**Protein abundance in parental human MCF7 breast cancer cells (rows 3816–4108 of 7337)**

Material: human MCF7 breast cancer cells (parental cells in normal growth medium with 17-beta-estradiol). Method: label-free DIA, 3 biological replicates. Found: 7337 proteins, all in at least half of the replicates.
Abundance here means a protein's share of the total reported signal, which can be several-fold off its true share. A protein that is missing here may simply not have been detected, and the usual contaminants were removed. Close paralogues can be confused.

| rank | symbol | accession | amount (ppm) |
| --- | --- | --- | --- |
| 3816 | NT5DC3 | Q86UY8 | 21 |
| 3817 | CSNK1D | P48730 | 21 |
| 3818 | SCML2 | Q9UQR0 | 21 |
| 3819 | AKAP11 | Q9UKA4 | 21 |
| 3820 | SSNA1 | O43805 | 21 |
| 3821 | MTPAP | Q9NVV4 | 21 |
| 3822 | ERGIC2 | Q96RQ1 | 21 |
| 3823 | C11orf54 | Q9H0W9 | 21 |
| 3824 | NVL | O15381 | 21 |
| 3825 | AGMAT | Q9BSE5 | 21 |
| 3826 | RNF2 | Q99496 | 21 |
| 3827 | XRCC4 | Q13426 | 21 |
| 3828 | ZNF346 | Q9UL40 | 21 |
| 3829 | UCKL1 | Q9NWZ5 | 21 |
| 3830 | WDR74 | Q6RFH5 | 21 |
| 3831 | TLK2 | Q86UE8 | 21 |
| 3832 | OARD1 | Q9Y530 | 21 |
| 3833 | FAM169A | Q9Y6X4 | 21 |
| 3834 | DHRS11 | Q6UWP2 | 21 |
| 3835 | MTMR2 | Q13614 | 21 |
| 3836 | UNC119 | Q13432 | 21 |
| 3837 | MAOB | P27338 | 21 |
| 3838 | RANBP6 | O60518 | 21 |
| 3839 | ASF1A | Q9Y294 | 21 |
| 3840 | WDFY1 | Q8IWB7 | 21 |
| 3841 | LRRC57 | Q8N9N7 | 21 |
| 3842 | CNOT7 | Q9UIV1 | 21 |
| 3843 | GPALPP1 | Q8IXQ4 | 21 |
| 3844 | LGALSL | Q3ZCW2 | 21 |
| 3845 | HDHD3 | Q9BSH5 | 21 |
| 3846 | ANKRD17 | O75179 | 21 |
| 3847 | ORC3 | Q9UBD5 | 21 |
| 3848 | OTUD4 | Q01804 | 21 |
| 3849 | SPEN | Q96T58 | 21 |
| 3850 | GRK6 | P43250 | 21 |
| 3851 | RIOX1 | Q9H6W3 | 21 |
| 3852 | STX17 | P56962 | 21 |
| 3853 | MYO1B | O43795 | 21 |
| 3854 | MAZ | P56270 | 21 |
| 3855 | EPN3 | Q9H201 | 21 |
| 3856 | AMDHD2 | Q9Y303 | 21 |
| 3857 | DCAF8 | Q5TAQ9 | 21 |
| 3858 | COX11 | Q9Y6N1 | 21 |
| 3859 | LRRC20 | Q8TCA0 | 21 |
| 3860 | CLN6 | Q9NWW5 | 21 |
| 3861 | TRMT1L | Q7Z2T5 | 21 |
| 3862 | INTS13 | Q9NVM9 | 21 |
| 3863 | SAP130 | Q9H0E3 | 21 |
| 3864 | ADO | Q96SZ5 | 21 |
| 3865 | UTP11 | Q9Y3A2 | 21 |
| 3866 | NECAP2 | Q9NVZ3 | 21 |
| 3867 | COQ6 | Q9Y2Z9 | 21 |
| 3868 | TAOK2 | Q9UL54 | 21 |
| 3869 | CWC22 | Q9HCG8 | 21 |
| 3870 | COMMD7 | Q86VX2 | 21 |
| 3871 | ATG16L1 | Q676U5 | 21 |
| 3872 | MPV17 | P39210 | 21 |
| 3873 | GNPTAB | Q3T906 | 21 |
| 3874 | INTS15 | Q96N11 | 21 |
| 3875 | MADD | Q8WXG6 | 21 |
| 3876 | SRA1 | Q9HD15 | 21 |
| 3877 | ACBD7 | Q8N6N7 | 21 |
| 3878 | VEZF1 | Q14119 | 21 |
| 3879 | VPS13A | Q96RL7 | 21 |
| 3880 | TAF6 | P49848 | 21 |
| 3881 | ZBTB7A | O95365 | 21 |
| 3882 | KIF1C | O43896 | 21 |
| 3883 | WFS1 | O76024 | 21 |
| 3884 | SLU7 | O95391 | 20 |
| 3885 | ARID2 | Q68CP9 | 20 |
| 3886 | MED16 | Q9Y2X0 | 20 |
| 3887 | LHPP | Q9H008 | 20 |
| 3888 | MED18 | Q9BUE0 | 20 |
| 3889 | PTDSS1 | P48651 | 20 |
| 3890 | MAN1B1 | Q9UKM7 | 20 |
| 3891 | BUB1B | O60566 | 20 |
| 3892 | TACC1 | O75410 | 20 |
| 3893 | CDC20 | Q12834 | 20 |
| 3894 | DNAJC15 | Q9Y5T4 | 20 |
| 3895 | FAM114A2 | Q9NRY5 | 20 |
| 3896 | NPC1 | O15118 | 20 |
| 3897 | MLLT1 | Q03111 | 20 |
| 3898 | BCL10 | O95999 | 20 |
| 3899 | CENPX | A8MT69 | 20 |
| 3900 | WDR33 | Q9C0J8 | 20 |
| 3901 | CDK7 | P50613 | 20 |
| 3902 | GLUL | P15104 | 20 |
| 3903 | INTS7 | Q9NVH2 | 20 |
| 3904 | NAA30 | Q147X3 | 20 |
| 3905 | SAP30 | O75446 | 20 |
| 3906 | RASA1 | P20936 | 20 |
| 3907 | NR3C1 | P04150 | 20 |
| 3908 | SMG5 | Q9UPR3 | 20 |
| 3909 | DPAGT1 | Q9H3H5 | 20 |
| 3910 | HINT3 | Q9NQE9 | 20 |
| 3911 | VPS13C | Q709C8 | 20 |
| 3912 | PPFIA1 | Q13136 | 20 |
| 3913 | PTPN2 | P17706 | 20 |
| 3914 | CKAP2 | Q8WWK9 | 20 |
| 3915 | LTN1 | O94822 | 20 |
| 3916 | CEP55 | Q53EZ4 | 20 |
| 3917 | METTL16 | Q86W50 | 20 |
| 3918 | ZZEF1 | O43149 | 20 |
| 3919 | MKRN2 | Q9H000 | 20 |
| 3920 | DYM | Q7RTS9 | 20 |
| 3921 | CHD8 | Q9HCK8 | 20 |
| 3922 | C1D | Q13901 | 20 |
| 3923 | KAT8 | Q9H7Z6 | 20 |
| 3924 | IRF2BP2 | Q7Z5L9 | 20 |
| 3925 | CDCA5 | Q96FF9 | 20 |
| 3926 | MISP | Q8IVT2 | 20 |
| 3927 | TLE1 | Q04724 | 20 |
| 3928 | DOCK7 | Q96N67 | 20 |
| 3929 | KCTD3 | Q9Y597 | 20 |
| 3930 | MCM3AP | O60318 | 20 |
| 3931 | ZC3H7A | Q8IWR0 | 20 |
| 3932 | UTP23 | Q9BRU9 | 20 |
| 3933 | KNOP1 | Q1ED39 | 20 |
| 3934 | CHEK2 | O96017 | 20 |
| 3935 | OCIAD2 | Q56VL3 | 20 |
| 3936 | UBR2 | Q8IWV8 | 20 |
| 3937 | LARS2 | Q15031 | 20 |
| 3938 | TMEM201 | Q5SNT2 | 20 |
| 3939 | ZWILCH | Q9H900 | 20 |
| 3940 | TBC1D10A | Q9BXI6 | 20 |
| 3941 | MAP1LC3B2/MAP1LC3B | A6NCE7 | 20 |
| 3942 | RAB4A | P20338 | 20 |
| 3943 | HAUS4 | Q9H6D7 | 20 |
| 3944 | VAC14 | Q08AM6 | 20 |
| 3945 | DDX10 | Q13206 | 20 |
| 3946 | PWWP2A | Q96N64 | 20 |
| 3947 | PRXL2B | Q8TBF2 | 20 |
| 3948 | APOOL | Q6UXV4 | 20 |
| 3949 | ARMC6 | Q6NXE6 | 20 |
| 3950 | EPS8 | Q12929 | 20 |
| 3951 | SMTN | P53814 | 20 |
| 3952 | URB2 | Q14146 | 20 |
| 3953 | WAC | Q9BTA9 | 20 |
| 3954 | DLGAP4 | Q9Y2H0 | 20 |
| 3955 | COX16 | Q9P0S2 | 20 |
| 3956 | ATRIP | Q8WXE1 | 20 |
| 3957 | TIMM21 | Q9BVV7 | 20 |
| 3958 | CDKN2AIP | Q9NXV6 | 20 |
| 3959 | NAGLU | P54802 | 20 |
| 3960 | CLASP1 | Q7Z460 | 20 |
| 3961 | NFXL1 | Q6ZNB6 | 20 |
| 3962 | MTG1 | Q9BT17 | 20 |
| 3963 | MTMR14 | Q8NCE2 | 20 |
| 3964 | CENPM | Q9NSP4 | 20 |
| 3965 | CCDC93 | Q567U6 | 20 |
| 3966 | ENDOD1 | O94919 | 20 |
| 3967 | ARK2N | Q96B23 | 20 |
| 3968 | WIZ | O95785 | 20 |
| 3969 | NDUFAF4 | Q9P032 | 20 |
| 3970 | XRN1 | Q8IZH2 | 20 |
| 3971 | ZFP36L2 | P47974 | 20 |
| 3972 | CYBA | P13498 | 20 |
| 3973 | EPB41 | P11171 | 20 |
| 3974 | TERF2 | Q15554 | 20 |
| 3975 | DNAJC21 | Q5F1R6 | 20 |
| 3976 | MMTAG2 | Q9BU76 | 20 |
| 3977 | EIF4G3 | O43432 | 20 |
| 3978 | CDKN2AIPNL | Q96HQ2 | 20 |
| 3979 | MED29 | Q9NX70 | 20 |
| 3980 | URI1 | O94763 | 19 |
| 3981 | PALS2 | Q9NZW5 | 19 |
| 3982 | WASHC4 | Q2M389 | 19 |
| 3983 | BCL9L | Q86UU0 | 19 |
| 3984 | FRYL | O94915 | 19 |
| 3985 | PPP4R3B | Q5MIZ7 | 19 |
| 3986 | ASPH | Q12797 | 19 |
| 3987 | TRIP4 | Q15650 | 19 |
| 3988 | ERCC3 | P19447 | 19 |
| 3989 | ZC3H13 | Q5T200 | 19 |
| 3990 | CCDC117 | Q8IWD4 | 19 |
| 3991 | RNASEH2B | Q5TBB1 | 19 |
| 3992 | GSTT1 | P30711 | 19 |
| 3993 | CARS2 | Q9HA77 | 19 |
| 3994 | SNIP1 | Q8TAD8 | 19 |
| 3995 | MINDY3 | Q9H8M7 | 19 |
| 3996 | ETNK1 | Q9HBU6 | 19 |
| 3997 | LMF2 | Q9BU23 | 19 |
| 3998 | INTS9 | Q9NV88 | 19 |
| 3999 | TMEM14C | Q9P0S9 | 19 |
| 4000 | MICOS13 | Q5XKP0 | 19 |
| 4001 | CXXC5 | Q7LFL8 | 19 |
| 4002 | AKAP8L | Q9ULX6 | 19 |
| 4003 | SLC29A1 | Q99808 | 19 |
| 4004 | STX4 | Q12846 | 19 |
| 4005 | CCNB2 | O95067 | 19 |
| 4006 | SPNS1 | Q9H2V7 | 19 |
| 4007 | CYB561 | P49447 | 19 |
| 4008 | THAP11 | Q96EK4 | 19 |
| 4009 | FLOT1 | O75955 | 19 |
| 4010 | MMUT | P22033 | 19 |
| 4011 | SUZ12 | Q15022 | 19 |
| 4012 | MNAT1 | P51948 | 19 |
| 4013 | IGF1R | P08069 | 19 |
| 4014 | SRFBP1 | Q8NEF9 | 19 |
| 4015 | MFN1 | Q8IWA4 | 19 |
| 4016 | EPC1 | Q9H2F5 | 19 |
| 4017 | ACSS2 | Q9NR19 | 19 |
| 4018 | HSF1 | Q00613 | 19 |
| 4019 | HLA-A | P04439 | 19 |
| 4020 | QRSL1 | Q9H0R6 | 19 |
| 4021 | RPP25L | Q8N5L8 | 19 |
| 4022 | DERPC | P0CG12 | 19 |
| 4023 | DHPS | P49366 | 19 |
| 4024 | NCAPG2 | Q86XI2 | 19 |
| 4025 | WDR45B | Q5MNZ6 | 19 |
| 4026 | GOLGA4 | Q13439 | 19 |
| 4027 | MAX | P61244 | 19 |
| 4028 | CTSH | P09668 | 19 |
| 4029 | CHD3 | Q12873 | 19 |
| 4030 | ANKRD28 | O15084 | 19 |
| 4031 | SUGP1 | Q8IWZ8 | 19 |
| 4032 | ZFAND1 | Q8TCF1 | 19 |
| 4033 | RSRC1 | Q96IZ7 | 19 |
| 4034 | PTPMT1 | Q8WUK0 | 19 |
| 4035 | MKLN1 | Q9UL63 | 19 |
| 4036 | CCND3 | P30281 | 19 |
| 4037 | ZWINT | O95229 | 19 |
| 4038 | SMG7 | Q92540 | 19 |
| 4039 | MBD1 | Q9UIS9 | 19 |
| 4040 | ACOX3 | O15254 | 19 |
| 4041 | LAGE3 | Q14657 | 19 |
| 4042 | CNOT10 | Q9H9A5 | 19 |
| 4043 | RABEP2 | Q9H5N1 | 19 |
| 4044 | RBBP6 | Q7Z6E9 | 19 |
| 4045 | WRAP53 | Q9BUR4 | 19 |
| 4046 | TAB1 | Q15750 | 19 |
| 4047 | BCKDK | O14874 | 19 |
| 4048 | NSMCE2 | Q96MF7 | 19 |
| 4049 | ACYP2 | P14621 | 19 |
| 4050 | GTPBP6 | O43824 | 19 |
| 4051 | TRIM37 | O94972 | 19 |
| 4052 | MB21D2 | Q8IYB1 | 19 |
| 4053 | PTRH1 | Q86Y79 | 19 |
| 4054 | CAPN2 | P17655 | 19 |
| 4055 | CRYZL1 | O95825 | 19 |
| 4056 | FOXM1 | Q08050 | 19 |
| 4057 | CDK11B | P21127 | 19 |
| 4058 | ATG9A | Q7Z3C6 | 19 |
| 4059 | RPAP1 | Q9BWH6 | 19 |
| 4060 | MTR | Q99707 | 19 |
| 4061 | ATG5 | Q9H1Y0 | 18 |
| 4062 | ETFDH | Q16134 | 18 |
| 4063 | RNF157 | Q96PX1 | 18 |
| 4064 | TRAPPC6B | Q86SZ2 | 18 |
| 4065 | WDR6 | Q9NNW5 | 18 |
| 4066 | FAAH | O00519 | 18 |
| 4067 | SIKE1 | Q9BRV8 | 18 |
| 4068 | EI24 | O14681 | 18 |
| 4069 | ELOA | Q14241 | 18 |
| 4070 | SPDEF | O95238 | 18 |
| 4071 | TRAPPC8 | Q9Y2L5 | 18 |
| 4072 | EPM2AIP1 | Q7L775 | 18 |
| 4073 | FAM241B | Q96D05 | 18 |
| 4074 | CLASP2 | O75122 | 18 |
| 4075 | HEATR5B | Q9P2D3 | 18 |
| 4076 | C17orf75 | Q9HAS0 | 18 |
| 4077 | GSTM4 | Q03013 | 18 |
| 4078 | MAPK8 | P45983 | 18 |
| 4079 | CIAO3 | Q9H6Q4 | 18 |
| 4080 | MORC3 | Q14149 | 18 |
| 4081 | PYROXD2 | Q8N2H3 | 18 |
| 4082 | UXT | Q9UBK9 | 18 |
| 4083 | RANBP10 | Q6VN20 | 18 |
| 4084 | USP47 | Q96K76 | 18 |
| 4085 | CEP97 | Q8IW35 | 18 |
| 4086 | CDC42BPA | Q5VT25 | 18 |
| 4087 | SPG7 | Q9UQ90 | 18 |
| 4088 | VAMP2 | P63027 | 18 |
| 4089 | NT5C3B | Q969T7 | 18 |
| 4090 | CDK12 | Q9NYV4 | 18 |
| 4091 | AKAP8 | O43823 | 18 |
| 4092 | CTDSPL2 | Q05D32 | 18 |
| 4093 | NOPCHAP1 | Q8N5I9 | 18 |
| 4094 | TIMM17A | Q99595 | 18 |
| 4095 | ELMO3 | Q96BJ8 | 18 |
| 4096 | PLXNB2 | O15031 | 18 |
| 4097 | SNRPB | P14678 | 18 |
| 4098 | NECTIN1 | Q15223 | 18 |
| 4099 | ECSIT | Q9BQ95 | 18 |
| 4100 | CGREF1 | Q99674 | 18 |
| 4101 | MICU2 | Q8IYU8 | 18 |
| 4102 | QPRT | Q15274 | 18 |
| 4103 | BICD2 | Q8TD16 | 18 |
| 4104 | PIGU | Q9H490 | 18 |
| 4105 | NCS1 | P62166 | 18 |
| 4106 | MOB1A | Q9H8S9 | 18 |
| 4107 | TRPM4 | Q8TD43 | 18 |
| 4108 | CASZ1 | Q86V15 | 18 |